# Methyl 3-aminopropanoate

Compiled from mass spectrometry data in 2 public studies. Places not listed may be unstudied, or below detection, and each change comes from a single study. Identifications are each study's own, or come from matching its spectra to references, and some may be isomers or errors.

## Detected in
• mother bulb (Corydalis yanhusuo) | 1 study
• son bulb (Corydalis yanhusuo) | 1 study
• fruit (Eriobotrya japonica) | 1 study

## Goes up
• son bulbs of field-grown Corydalis yanhusuo; maturity period vs expansion period: 2x (n=3)